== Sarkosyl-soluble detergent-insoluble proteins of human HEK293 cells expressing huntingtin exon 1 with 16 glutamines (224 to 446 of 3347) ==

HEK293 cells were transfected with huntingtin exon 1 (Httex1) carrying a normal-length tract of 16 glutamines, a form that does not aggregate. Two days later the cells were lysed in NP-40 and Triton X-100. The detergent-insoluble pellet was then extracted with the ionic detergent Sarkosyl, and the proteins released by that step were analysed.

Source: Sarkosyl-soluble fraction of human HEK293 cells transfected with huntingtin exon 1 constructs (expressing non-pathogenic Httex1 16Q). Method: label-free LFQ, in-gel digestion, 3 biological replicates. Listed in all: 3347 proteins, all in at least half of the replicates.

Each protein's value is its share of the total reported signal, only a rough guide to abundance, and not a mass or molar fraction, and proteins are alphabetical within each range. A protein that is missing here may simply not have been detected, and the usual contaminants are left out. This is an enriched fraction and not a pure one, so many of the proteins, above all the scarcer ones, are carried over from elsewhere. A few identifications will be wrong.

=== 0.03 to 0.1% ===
- ACTN4 Alpha-actinin-4: annotated in: nucleus and cytoplasm
- ADAR Double-stranded RNA-specific adenosine deaminase: annotated in: cytoplasm and nucleus
- AHCTF1 Protein ELYS: annotated in: cytoplasm and nucleus
- ALDH18A1 Delta-1-pyrroline-5-carboxylate synthase: annotated in: mitochondrion
- AMOT Angiomotin: annotated in: cell junction and tight junction
- ANXA2/ANXA2P2 Annexin A2: annotated in: secreted and extracellular space
- APEX1 DNA repair nuclease/redox regulator APEX1: annotated in: nucleus and nucleolus
- API5 Apoptosis inhibitor 5: annotated in: nucleus and cytoplasm
- BAZ1A Bromodomain adjacent to zinc finger domain protein 1A: annotated in: nucleus
- BAZ1B Tyrosine-protein kinase BAZ1B: annotated in: nucleus
- BCAS2 Pre-mRNA-splicing factor SPF27: annotated in: nucleus and nucleolus
- BOP1 Ribosome biogenesis protein BOP1: annotated in: nucleus and nucleolus
- BRD2 Bromodomain-containing protein 2: annotated in: nucleus and chromosome
- BTF3 Transcription factor BTF3: annotated in: cytoplasm and nucleus
- C1QBP Complement component 1 Q subcomponent-binding protein, mitochondrial: annotated in: mitochondrion and nucleus
- CAPRIN1 Caprin-1: annotated in: cytoplasm and cytoplasmic ribonucleoprotein granule
- CBX1 Chromobox protein homolog 1: annotated in: nucleus
- CCDC86 Coiled-coil domain-containing protein 86: annotated in: nucleus and chromosome
- CCT2 T-complex protein 1 subunit beta: annotated in: cytoplasm
- CDC5L Cell division cycle 5-like protein: annotated in: nucleus and cytoplasm
- CEBPZ CCAAT/enhancer-binding protein zeta: annotated in: nucleus
- CENPV Centromere protein V: annotated in: chromosome and centromere
- CHCHD3 MICOS complex subunit MIC19: annotated in: mitochondrion and cytoplasm
- CHD4 Chromodomain-helicase-DNA-binding protein 4: annotated in: nucleus and cytoplasm
- CIRBP Cold-inducible RNA-binding protein: annotated in: nucleus and nucleoplasm
- CORO1C Coronin-1C: annotated in: cell membrane and cell projection
- CPSF1 Cleavage and polyadenylation specificity factor subunit 1: annotated in: nucleus and nucleoplasm
- CPSF7 Cleavage and polyadenylation specificity factor subunit 7: annotated in: nucleus and cytoplasm
- DAZAP1 DAZ-associated protein 1: annotated in: cytoplasm and nucleus
- DBN1 Drebrin: annotated in: cytoplasm and cell projection
- DDX1 ATP-dependent RNA helicase DDX1: annotated in: nucleus and cytoplasm
- DDX18 ATP-dependent RNA helicase DDX18: annotated in: nucleus and nucleolus
- DDX27 Probable ATP-dependent RNA helicase DDX27: annotated in: nucleus and nucleolus
- DDX47 Probable ATP-dependent RNA helicase DDX47: annotated in: nucleus and nucleolus
- DDX50 ATP-dependent RNA helicase DDX50: annotated in: nucleus and nucleolus
- DDX56 Probable ATP-dependent RNA helicase DDX56: annotated in: nucleus and nucleolus
- DHX15 ATP-dependent RNA helicase DHX15: annotated in: nucleus and nucleolus
- DHX30 ATP-dependent RNA helicase DHX30: annotated in: cytoplasm and mitochondrion
- DSG2 Desmoglein-2: annotated in: cell membrane and cell junction
- EBNA1BP2 Probable rRNA-processing protein EBP2: annotated in: nucleus and nucleolus
- EDF1 Endothelial differentiation-related factor 1: annotated in: cytoplasm and nucleus
- EEF1G Elongation factor 1-gamma
- EEF2 Elongation factor 2: annotated in: cytoplasm and nucleus
- EIF1AX/EIF1AY Eukaryotic translation initiation factor 1A, X-chromosomal: annotated in: cytoplasm
- EIF1B Eukaryotic translation initiation factor 1b
- EIF2S1 Eukaryotic translation initiation factor 2 subunit 1: annotated in: cytoplasm and stress granule
- EIF2S3/EIF2S3B Eukaryotic translation initiation factor 2 subunit 3: annotated in: cytoplasm and cytosol
- EIF3A Eukaryotic translation initiation factor 3 subunit A: annotated in: cytoplasm
- EIF4A1 Eukaryotic initiation factor 4A-I: annotated in: cytoplasm and perinuclear region
- EIF4G1 Eukaryotic translation initiation factor 4 gamma 1: annotated in: cytoplasm and nucleus
- EIF5B Eukaryotic translation initiation factor 5B: annotated in: cytoplasm
- EIF6 Eukaryotic translation initiation factor 6: annotated in: cytoplasm and nucleus
- EMG1 Ribosomal RNA small subunit methyltransferase NEP1: annotated in: nucleus and nucleolus
- ENY2 Transcription and mRNA export factor ENY2: annotated in: nucleus and nucleoplasm
- FBLL1 RNA 2'-O-methyltransferase FBLL1: annotated in: nucleus and nucleolus
- FKBP3 Peptidyl-prolyl cis-trans isomerase FKBP3: annotated in: nucleus
- FLNA Filamin-A: annotated in: cytoplasm and cell cortex
- FTSJ3 pre-rRNA 2'-O-ribose RNA methyltransferase FTSJ3: annotated in: nucleus and nucleolus
- FUBP3 Far upstream element-binding protein 3: annotated in: nucleus
- FUS RNA-binding protein FUS: annotated in: nucleus
- G3BP1 Ras GTPase-activating protein-binding protein 1: annotated in: cytoplasm and cytosol
- G3BP2 Ras GTPase-activating protein-binding protein 2: annotated in: cytoplasm and stress granule
- GAR1 H/ACA ribonucleoprotein complex subunit 1: annotated in: nucleus and nucleolus
- GNAI2 Guanine nucleotide-binding protein G(i) subunit alpha-2: annotated in: cytoplasm and cytoskeleton
- GNB1 Guanine nucleotide-binding protein G(I)/G(S)/G(T) subunit beta-1
- GNL3 Guanine nucleotide-binding protein-like 3: annotated in: nucleus and nucleolus
- GRWD1 Glutamate-rich WD repeat-containing protein 1: annotated in: nucleus and nucleolus
- GTPBP4 GTP-binding protein 4: annotated in: nucleus and nucleolus
- H1-0 Histone H1.0: annotated in: nucleus and chromosome
- H1-10 Histone H1.10: annotated in: nucleus and chromosome
- H1-3 Histone H1.3: annotated in: nucleus and chromosome
- H2AX Histone H2AX: annotated in: nucleus and chromosome
- HMGA1 High mobility group protein HMG-I/HMG-Y: annotated in: nucleus and chromosome
- HMGB1/HMGB1P1 High mobility group protein B1: annotated in: nucleus and chromosome
- HMGB2 High mobility group protein B2: annotated in: nucleus and chromosome
- HMGN1 Non-histone chromosomal protein HMG-14: annotated in: nucleus and cytoplasm
- HNRNPUL2 Heterogeneous nuclear ribonucleoprotein U-like protein 2: annotated in: nucleus
- HP1BP3 Heterochromatin protein 1-binding protein 3: annotated in: nucleus and chromosome
- HSP90AB1 Heat shock protein HSP 90-beta: annotated in: cytoplasm and melanosome
- HSPA2 Heat shock-related 70 kDa protein 2: annotated in: cytoplasm and cytoskeleton
- HSPA5 Endoplasmic reticulum chaperone BiP: annotated in: endoplasmic reticulum and melanosome
- HSPD1 60 kDa heat shock protein, mitochondrial: annotated in: mitochondrion
- HSPE1 10 kDa heat shock protein, mitochondrial: annotated in: mitochondrion
- IGF2BP1 Insulin-like growth factor 2 mRNA-binding protein 1: annotated in: nucleus and cytoplasm
- INA Alpha-internexin
- IRS4 Insulin receptor substrate 4: annotated in: cell membrane
- JUP Junction plakoglobin: annotated in: cell junction and adherens junction
- KHDRBS1 KH domain-containing, RNA-binding, signal transduction-associated protein 1: annotated in: nucleus and cytoplasm
- KHSRP Far upstream element-binding protein 2: annotated in: nucleus and cytoplasm
- KPNB1 Importin subunit beta-1: annotated in: cytoplasm and nucleus
- KRR1 KRR1 small subunit processome component homolog: annotated in: nucleus and nucleolus
- KTN1 Kinectin: annotated in: endoplasmic reticulum
- LGALS7 Galectin-7: annotated in: cytoplasm and nucleus
- LMNB2 Lamin-B2: annotated in: nucleus
- LSM2 U6 snRNA-associated Sm-like protein LSm2: annotated in: nucleus
- LSM6 U6 snRNA-associated Sm-like protein LSm6: annotated in: cytoplasm and nucleus
- LSM8 U6 snRNA-associated Sm-like protein LSm8: annotated in: nucleus
- LUC7L2 Putative RNA-binding protein Luc7-like 2: annotated in: nucleus and nucleoplasm
- LUC7L3 Luc7-like protein 3: annotated in: nucleus
- LYAR Cell growth-regulating nucleolar protein: annotated in: nucleus and nucleolus
- MAGOHB Protein mago nashi homolog 2: annotated in: nucleus
- MCM3 DNA replication licensing factor MCM3: annotated in: nucleus and chromosome
- MCM4 DNA replication licensing factor MCM4: annotated in: nucleus and chromosome
- MCM6 DNA replication licensing factor MCM6: annotated in: nucleus and chromosome
- MCM7 DNA replication licensing factor MCM7: annotated in: nucleus and chromosome
- MPHOSPH10 U3 small nucleolar ribonucleoprotein protein MPP10: annotated in: nucleus and nucleolus
- MRTO4 mRNA turnover protein 4 homolog: annotated in: nucleus and nucleolus
- MTREX Exosome RNA helicase MTR4: annotated in: nucleus and nucleoplasm
- NACA Nascent polypeptide-associated complex subunit alpha: annotated in: cytoplasm and nucleus
- NAT10 RNA cytidine acetyltransferase: annotated in: nucleus and nucleolus
- NEFM Neurofilament medium polypeptide: annotated in: cytoplasm and cytoskeleton
- NGDN Neuroguidin: annotated in: nucleus and nucleolus
- NHP2 H/ACA ribonucleoprotein complex subunit 2: annotated in: nucleus and nucleolus
- NIFK MKI67 FHA domain-interacting nucleolar phosphoprotein: annotated in: nucleus and nucleolus
- NIP7 60S ribosome subunit biogenesis protein NIP7 homolog: annotated in: nucleus and nucleolus
- NOC2L Nucleolar complex protein 2 homolog: annotated in: nucleus and nucleoplasm
- NOC3L Nucleolar complex protein 3 homolog: annotated in: nucleus and nucleolus
- NOL11 Nucleolar protein 11: annotated in: nucleus and nucleolus
- NOP16 Nucleolar protein 16: annotated in: nucleus and nucleolus
- NPM3 Nucleoplasmin-3: annotated in: nucleus and nucleolus
- NSA2 Ribosome biogenesis protein NSA2 homolog: annotated in: nucleus and nucleolus
- NUP133 Nuclear pore complex protein Nup133: annotated in: nucleus and nuclear pore complex
- NUP160 Nuclear pore complex protein Nup160: annotated in: nucleus and nuclear pore complex
- NUP205 Nuclear pore complex protein Nup205: annotated in: nucleus and nuclear pore complex
- NUP214 Nuclear pore complex protein Nup214: annotated in: nucleus and nuclear pore complex
- NUP93 Nuclear pore complex protein Nup93: annotated in: nucleus and nuclear pore complex
- NUP98 Nuclear pore complex protein Nup98-Nup96: annotated in: nucleus and nuclear pore complex
- PABPN1 Polyadenylate-binding protein 2: annotated in: nucleus and cytoplasm
- PCBP1 Poly(rC)-binding protein 1: annotated in: nucleus and cytoplasm
- PCNA Proliferating cell nuclear antigen: annotated in: nucleus
- PDS5B Sister chromatid cohesion protein PDS5 homolog B: annotated in: nucleus
- PELP1 Proline-, glutamic acid- and leucine-rich protein 1: annotated in: nucleus and nucleolus
- PES1 Pescadillo homolog: annotated in: nucleus and nucleolus
- PGAM5 Serine/threonine-protein phosphatase PGAM5, mitochondrial: annotated in: mitochondrion
- PHF5A PHD finger-like domain-containing protein 5A: annotated in: nucleus
- PLRG1 Pleiotropic regulator 1: annotated in: nucleus
- POLDIP3 Polymerase delta-interacting protein 3: annotated in: nucleus and cytoplasm
- POLR1A DNA-directed RNA polymerase I subunit RPA1: annotated in: nucleus and nucleolus
- POLR2A DNA-directed RNA polymerase II subunit RPB1: annotated in: nucleus and cytoplasm
- POLR2H DNA-directed RNA polymerases I, II, and III subunit RPABC3: annotated in: nucleus and nucleolus
- PPIA Peptidyl-prolyl cis-trans isomerase A: annotated in: cytoplasm and secreted
- PRPF31 U4/U6 small nuclear ribonucleoprotein Prp31: annotated in: nucleus and cajal body
- PRPF40A Pre-mRNA-processing factor 40 homolog A: annotated in: nucleus
- PRPF6 Pre-mRNA-processing factor 6: annotated in: nucleus and nucleoplasm
- PSIP1 PC4 and SFRS1-interacting protein: annotated in: nucleus
- PUF60 Poly(U)-binding-splicing factor PUF60: annotated in: nucleus
- PWP2 Periodic tryptophan protein 2 homolog: annotated in: nucleus and nucleolus
- RANGAP1 Ran GTPase-activating protein 1: annotated in: cytoplasm and nucleus
- RBM25 RNA-binding protein 25: annotated in: nucleus and cytoplasm
- RBM28 RNA-binding protein 28: annotated in: nucleus and nucleolus
- RBM34 RNA-binding protein 34: annotated in: nucleus and nucleolus
- RBM39 RNA-binding protein 39: annotated in: nucleus
- RFC4 Replication factor C subunit 4: annotated in: nucleus
- RIF1 Telomere-associated protein RIF1: annotated in: nucleus and chromosome
- RPA3 Replication protein A 14 kDa subunit: annotated in: nucleus
- RPL36 Large ribosomal subunit protein eL36: annotated in: cytoplasm and cytosol
- RPL36A Large ribosomal subunit protein eL42: annotated in: cytoplasm
- RPL7L1 Ribosomal protein uL30-like
- RPRD1A Regulation of nuclear pre-mRNA domain-containing protein 1A: annotated in: nucleus
- RPS15 Small ribosomal subunit protein uS19: annotated in: cytoplasm
- RPS24 Small ribosomal subunit protein eS24: annotated in: cytoplasm and nucleus
- RRBP1 Ribosome-binding protein 1: annotated in: endoplasmic reticulum
- RRP1 Ribosomal RNA processing protein 1 homolog A: annotated in: nucleus and nucleolus
- RRP12 RRP12-like protein: annotated in: nucleus and nucleolus
- RRP1B Ribosomal RNA processing protein 1 homolog B: annotated in: nucleus and nucleolus
- RRP9 U3 small nucleolar RNA-interacting protein 2: annotated in: nucleus and nucleolus
- RRS1 Ribosome biogenesis regulatory protein homolog: annotated in: nucleus and nucleolus
- RTCB RNA-splicing ligase RtcB homolog: annotated in: nucleus and cytoplasm
- RUVBL2 RuvB-like 2: annotated in: nucleus and nucleoplasm
- S100A8 Protein S100-A8: annotated in: secreted and cytoplasm
- S100A9 Protein S100-A9: annotated in: secreted and cytoplasm
- SAP18 Histone deacetylase complex subunit SAP18: annotated in: nucleus and cytoplasm
- SEMG2 Semenogelin-2: annotated in: secreted
- SF3B2 Splicing factor 3B subunit 2: annotated in: nucleus
- SF3B6 Splicing factor 3B subunit 6: annotated in: nucleus
- SMARCC1 SWI/SNF complex subunit SMARCC1: annotated in: nucleus and cytoplasm
- SMC1A Structural maintenance of chromosomes protein 1A: annotated in: nucleus and chromosome
- SMC3 Structural maintenance of chromosomes protein 3: annotated in: nucleus and chromosome
- SMU1 WD40 repeat-containing protein SMU1: annotated in: cytoplasm and nucleus
- SND1 Staphylococcal nuclease domain-containing protein 1: annotated in: cytoplasm and nucleus
- SNRPB2 U2 small nuclear ribonucleoprotein B'': annotated in: nucleus
- SNRPC U1 small nuclear ribonucleoprotein C: annotated in: nucleus
- SPEN Msx2-interacting protein: annotated in: nucleus
- SRP14 Signal recognition particle 14 kDa protein: annotated in: cytoplasm
- SRP9 Signal recognition particle 9 kDa protein: annotated in: cytoplasm
- SRRT Serrate RNA effector molecule homolog: annotated in: nucleus and nucleoplasm
- SRSF4 Serine/arginine-rich splicing factor 4: annotated in: nucleus
- SRSF6 Serine/arginine-rich splicing factor 6: annotated in: nucleus
- SSBP1 Single-stranded DNA-binding protein, mitochondrial: annotated in: mitochondrion
- STAU1 Double-stranded RNA-binding protein Staufen homolog 1: annotated in: cytoplasm and rough endoplasmic reticulum
- STRAP Serine-threonine kinase receptor-associated protein: annotated in: cytoplasm and nucleus
- SUMO2/SUMO4 Small ubiquitin-related modifier 2: annotated in: nucleus and pml body
- SUPT16H FACT complex subunit SPT16: annotated in: nucleus and chromosome
- TAF15 TATA-binding protein-associated factor 2N: annotated in: nucleus and cytoplasm
- TARDBP TAR DNA-binding protein 43: annotated in: nucleus and cytoplasm
- TBL3 Transducin beta-like protein 3: annotated in: nucleus and nucleolus
- TCERG1 Transcription elongation regulator 1: annotated in: nucleus
- TFAM Transcription factor A, mitochondrial: annotated in: mitochondrion
- THOC2 THO complex subunit 2: annotated in: nucleus and cytoplasm
- TMPO Lamina-associated polypeptide 2, isoform alpha: annotated in: nucleus and chromosome
- TP53 Cellular tumor antigen p53: annotated in: cytoplasm and nucleus
- TRA2A Transformer-2 protein homolog alpha: annotated in: nucleus
- TRA2B Transformer-2 protein homolog beta: annotated in: nucleus
- TUBA1A/TUBA3D/TUBA3C/… Tubulin alpha-1A chain: annotated in: cytoplasm and cytoskeleton
- U2AF1 Splicing factor U2AF 35 kDa subunit: annotated in: nucleus
- U2SURP U2 snRNP-associated SURP motif-containing protein: annotated in: nucleus
- UBTF Nucleolar transcription factor 1: annotated in: nucleus and nucleolus
- URB1 Nucleolar pre-ribosomal-associated protein 1: annotated in: nucleus and nucleolus
- UTP14A U3 small nucleolar RNA-associated protein 14 homolog A: annotated in: nucleus and nucleolus
- UTP15 U3 small nucleolar RNA-associated protein 15 homolog: annotated in: nucleus and nucleolus
- UTP20 Small subunit processome component 20 homolog: annotated in: nucleus and nucleolus
- VRK1 Serine/threonine-protein kinase VRK1: annotated in: nucleus and cytoplasm
- WDR12 Ribosome biogenesis protein WDR12: annotated in: nucleus and nucleolus
- WDR3 WD repeat-containing protein 3: annotated in: nucleus and nucleolus
- WDR43 WD repeat-containing protein 43: annotated in: nucleus and nucleolus
- WDR75 WD repeat-containing protein 75: annotated in: nucleus and nucleolus
- YBX1 Y-box-binding protein 1: annotated in: cytoplasm and nucleus
- YLPM1 YLP motif-containing protein 1: annotated in: nucleus
- YWHAE 14-3-3 protein epsilon: annotated in: nucleus and cytoplasm
- YWHAZ 14-3-3 protein zeta/delta: annotated in: cytoplasm and melanosome
- ZFR Zinc finger RNA-binding protein: annotated in: nucleus and cytoplasm
- ZNF326 DBIRD complex subunit ZNF326: annotated in: nucleus
- ZNF638 Zinc finger protein 638: annotated in: nucleus